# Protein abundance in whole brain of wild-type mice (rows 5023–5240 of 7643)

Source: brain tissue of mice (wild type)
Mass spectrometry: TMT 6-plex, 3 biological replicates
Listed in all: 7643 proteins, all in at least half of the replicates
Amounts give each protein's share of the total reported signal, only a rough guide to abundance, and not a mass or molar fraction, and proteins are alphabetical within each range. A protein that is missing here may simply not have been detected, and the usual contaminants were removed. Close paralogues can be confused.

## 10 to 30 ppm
2010107G23Rik (Protein 2010107G23Rik); Abcb10 (ATP-binding cassette sub-family B member 10, mitochondrial); Abhd4 (Abhydrolase domain-containing protein 4); Actl6a (Actin-like 6A, isoform CRA_a); Adhfe1 (Hydroxyacid-oxoacid transhydrogenase, mitochondrial); Afg3l1 (Mitochondrial inner membrane m-AAA protease component AFG3L1); Aif1l (Allograft inflammatory factor 1-like); Akap6 (A-kinase anchoring protein alpha); Alg11 (GDP-Man:Man(3)GlcNAc(2)-PP-Dol alpha-1,2-mannosyltransferase); Arhgap10 (Rho GTPase-activating protein 10); Arhgap17 (Rho GTPase-activating protein 17); Arhgap20 (Rho GTPase-activating protein 20); Arhgef25 (DNA segment, Chr 10, ERATO Doi 610, expressed, isoform CRA_b); Arhgef26 (Protein Arhgef26); Arnt2 (Aryl hydrocarbon receptor nuclear translocator 2); Arrb2 (Beta-arrestin-2); Atg12 (Ubiquitin-like protein ATG12); Bax (Putative uncharacterized protein); Bcl11a (Putative uncharacterized protein); Bola3 (BolA-like protein 3).
Ca7 (Carbonic anhydrase 7); Ccdc50 (Coiled-coil domain containing 50); Ccdc90b (Coiled-coil domain-containing protein 90B, mitochondrial); Ccnyl1 (Cyclin-Y-like protein 1); Cep135 (Centrosomal protein of 135 kDa); Cic (Protein capicua homolog); Clec16a (Protein CLEC16A); Clstn2 (Calsyntenin-2); Cog8 (Putative uncharacterized protein); Commd10 (COMM domain-containing protein 10); Commd6 (COMM domain-containing protein 6); Cpox (Oxygen-dependent coproporphyrinogen-III oxidase, mitochondrial); Cxxc1 (CXXC finger 1 (PHD domain), isoform CRA_f); Dab1 (Disabled homolog 1); Daglb (Diacylglycerol lipase-beta); Dcn (Putative uncharacterized protein); Ddx50 (DEAD (Asp-Glu-Ala-Asp) box polypeptide 50); Dhps (Deoxyhypusine synthase); Disp2 (Protein dispatched homolog 2); Dnaaf10 (Dynein axonemal assembly factor 10).
Dph7 (Diphthine methyltransferase); Dtx3 (Probable E3 ubiquitin-protein ligase DTX3); Epha7 (Ephrin type-A receptor 7); Eps8l2 (Epidermal growth factor receptor kinase substrate 8-like protein 2); Exosc2 (Exosome component 2); Fam13c (Family with sequence similarity 13, member C); Fam175b (BRISC complex subunit Abro1); Fam210b (Putative uncharacterized protein); Fbxl17 (F-box/LRR-repeat protein 17); Fbxo10 (F-box only protein 10); Fbxo22 (F-box only protein 22); Fbxo4 (F-box only protein 4); Fbxo6 (F-box only protein 6); Fgf13 (Fibroblast growth factor 13); Fgfr2 (Fibroblast growth factor receptor); Fntb (Protein farnesyltransferase subunit beta); Foxred1 (FAD-dependent oxidoreductase domain-containing protein 1); Frg1 (Protein FRG1); Fundc1 (FUN14 domain-containing protein 1); Gabra4 (Gamma-aminobutyric acid receptor subunit alpha-4).
Gamt (Guanidinoacetate N-methyltransferase); Gar1 (Putative uncharacterized protein); Gas2 (Growth arrest-specific protein 2); Gas2l1 (GAS2-like protein 1); Gbp2 (Guanylate-binding protein 2); Glcci1 (Glucocorticoid-induced transcript 1 protein); Glce (D-glucuronyl C5-epimerase); Gm10320 (Protein Gm10320); Gne (Bifunctional UDP-N-acetylglucosamine 2-epimerase/N-acetylmannosamine kinase); Grin3a (Glutamate receptor ionotropic, NMDA 3A); Gtf2a2 (Transcription initiation factor IIA subunit 2); Gtf3c3 (General transcription factor IIIC, polypeptide 3); Gtf3c5 (General transcription factor 3C polypeptide 5); Hacd2 (Very-long-chain (3R)-3-hydroxyacyl-CoA dehydratase 2); Helz (Probable helicase with zinc finger domain); Hlcs (Biotin--protein ligase); Hs2st1 (Heparan sulfate 2-O-sulfotransferase 1); Htatip2 (Putative uncharacterized protein); Hypk (Huntingtin-interacting protein K); Ints4 (Integrator complex subunit 4).
Itfg1 (T-cell immunomodulatory protein); Itih1 (Inter-alpha-trypsin inhibitor heavy chain H1); Kbtbd3 (Kelch repeat and BTB domain-containing protein 3); Kcna2 (Potassium voltage-gated channel subfamily A member 2); Kcna3 (Potassium voltage-gated channel subfamily A member 3); Kcnip2 (Kv channel-interacting protein 2); Khk (Ketohexokinase); Lgmn (Legumain); Lig3 (DNA ligase); Limk1 (LIM domain kinase 1); Lmcd1 (LIM and cysteine-rich domains 1); Lpar1 (Endothelial differentiation, lysophosphatidic acid G-protein-coupled receptor, 2, isoform CRA_b); Lrrc49 (Leucine-rich repeat-containing protein 49); Macrod2 (ADP-ribose glycohydrolase MACROD2); Mcc (Protein Mcc); Mcee (Methylmalonyl-CoA epimerase, mitochondrial); Mif4gd (MIF4G domain-containing protein); Mme (Neprilysin); Morc2a (ATPase MORC2A); Mrm3 (rRNA methyltransferase 3, mitochondrial).
Mrpl4 (Large ribosomal subunit protein uL4m); Mrps10 (28S ribosomal protein S10, mitochondrial); Mrps11 (28S ribosomal protein S11, mitochondrial); Mrps21 (MCG16762, isoform CRA_a); Msto1 (Protein misato homolog 1); Mttp (Microsomal triglyceride transfer protein large subunit); Myadm (Myadm protein); Nckap1l (Nck-associated protein 1-like); Ncoa2 (Nuclear receptor coactivator 2); Ndc1 (Nucleoporin NDC1); Ndufaf3 (NADH dehydrogenase [ubiquinone] 1 alpha subcomplex assembly factor 3); Nectin2 (Nectin-2); Nfic (Nuclear factor 1 C-type); Nlgn1 (Neuroligin-1); Nos1ap (Carboxyl-terminal PDZ ligand of neuronal nitric oxide synthase protein); Npdc1 (Neural proliferation differentiation and control protein 1); Nrp1 (Neuropilin-1); Nsrp1 (Nuclear speckle splicing regulatory protein 1); Nudt4 (Diphosphoinositol polyphosphate phosphohydrolase 2); Nudt7 (Peroxisomal coenzyme A diphosphatase NUDT7).
Nup62 (Putative uncharacterized protein); Nyap2 (Neuronal tyrosine-phosphorylated phosphoinositide-3-kinase adapter 2); Opa3 (Optic atrophy 3 protein homolog); Ostf1 (Osteoclast-stimulating factor 1); Palld (Palladin); Parl (Presenilin-associated rhomboid-like protein, mitochondrial); Pcdha9 (Protein Pcdha9); Pcna (Proliferating cell nuclear antigen); Pcp2 (Purkinje cell protein 2); Pde5a (cGMP-specific 3',5'-cyclic phosphodiesterase); Pdlim4 (PDZ and LIM domain protein 4); Peg3 (Paternally-expressed gene 3 protein); Pet100 (Protein PET100 homolog, mitochondrial); Pigk (GPI-anchor transamidase); Pip4p1 (Type 1 phosphatidylinositol 4,5-bisphosphate 4-phosphatase); Plcd3 (1-phosphatidylinositol 4,5-bisphosphate phosphodiesterase delta-3); Plekhm2 (Pleckstrin homology domain-containing family M member 2); Plxdc1 (Plexin domain-containing protein 1); Pnisr (Arginine/serine-rich protein PNISR); Prkci (MKIAA4165 protein).
Prmt10 (Putative protein arginine N-methyltransferase 9); Prom1 (Prominin 1, isoform CRA_a); Psmd10 (26S proteasome non-ATPase regulatory subunit 10); Ptgs1 (Prostaglandin G/H synthase 1); Ptpn3 (Tyrosine-protein phosphatase non-receptor type 3); Pts (6-pyruvoyl tetrahydrobiopterin synthase); Pus7 (Pseudouridylate synthase 7 homolog); Q8K207 (Uncharacterized protein C1orf21 homolog); Rab28 (Ras-related protein Rab-28); Rap2c (Ras-related protein Rap-2c); Rapgef6 (Protein Rapgef6); Rassf2 (Ras association domain-containing protein 2); Rcor1 (REST corepressor 1); Retreg3 (Reticulophagy regulator 3); Rgs3 (Regulator of G-protein signaling 3); Rnf114 (E3 ubiquitin-protein ligase RNF114); Rnf31 (Putative Ariadne-like ubiquitin ligase PAUL); Rngtt (RNA guanylyltransferase and 5'-phosphatase, isoform CRA_b); Rrp12 (RRP12-like protein); Rspry1 (RING finger and SPRY domain-containing protein 1).
Rwdd2a (RWD domain containing 2, isoform CRA_a); Rwdd4 (RWD domain-containing protein 4); S100a10 (S100 calcium binding protein A10 (Calpactin), isoform CRA_a); Sanbr (SANT and BTB domain regulator of class switch recombination); Sat2 (Thialysine N-epsilon-acetyltransferase); Scrg1 (Scrapie responsive gene 1); Septin10 (Septin-10); Setd1a (Histone-lysine N-methyltransferase SETD1A); Sfswap (Splicing factor, suppressor of white-apricot homolog); Shisa4 (Protein shisa-4); Slc12a4 (Solute carrier family 12 member 4); Slc25a14 (Brain mitochondrial carrier protein long-inserted form); Slc25a44 (Putative uncharacterized protein); Slc29a1 (Putative uncharacterized protein); Slc4a2 (Solute carrier family 4 (Anion exchanger), member 2); Slitrk2 (Slitrk2 protein); Smarcd3 (SWI/SNF-related matrix-associated actin-dependent regulator of chromatin subfamily D member 3); Smpd2 (Sphingomyelin phosphodiesterase 2); Snrpe (Small nuclear ribonucleoprotein E); Spats2 (Spermatogenesis-associated serine-rich protein 2).
Sphk2 (Putative uncharacterized protein); St8sia3 (Alpha-N-acetylneuraminate alpha-2,8-sialyltransferase ST8SIA3); Stard3nl (Putative uncharacterized protein); Stom (Stomatin); Stx18 (Syntaxin-18); Tab1 (TGF-beta-activated kinase 1 and MAP3K7-binding protein 1); Tab3 (Mitogen-activated protein kinase kinase kinase 7 interacting protein 3); Tango2 (Transport and Golgi organization 2 homolog); Tcaf1 (TRPM8 channel-associated factor 1); Telo2 (Telomere length regulation protein TEL2 homolog); Thoc5 (THO complex subunit 5 homolog); Thtpa (Thiamine-triphosphatase); Timm10b (Mitochondrial import inner membrane translocase subunit Tim10 B); Tmem19 (Transmembrane protein 19); Tmem33 (Transmembrane protein 33); Tmem63c (Osmosensitive cation channel TMEM63C); Ttl (Tubulin--tyrosine ligase); Txlng (Gamma-taxilin); Ube2g2 (Putative uncharacterized protein); Ugt8 (2-hydroxyacylsphingosine 1-beta-galactosyltransferase).
Ulk2 (Putative uncharacterized protein); Uros (Uroporphyrinogen III synthase, isoform CRA_a); Usp22 (Ubiquitin carboxyl-terminal hydrolase 22); Usp29 (Ubiquitin carboxyl-terminal hydrolase 29); Usp30 (Ubiquitin carboxyl-terminal hydrolase 30); Washc3 (WASH complex subunit 3); Wdr18 (WD repeat-containing protein 18); Wdr24 (GATOR2 complex protein WDR24); Wdr77 (Methylosome protein WDR77); Whsc1l1 (Histone-lysine N-methyltransferase NSD3); Wipi1 (WD repeat domain phosphoinositide-interacting protein 1); Ybx3 (Y-box-binding protein 3); Yipf3 (Protein YIPF3); Zcchc11 (Terminal uridylyltransferase 4); Zfp365 (Zfp365 protein); Zfyve26 (Zinc finger FYVE domain-containing protein 26); Zmym4 (Zinc finger MYM-type protein 4); Znf687 (Zinc finger protein 687).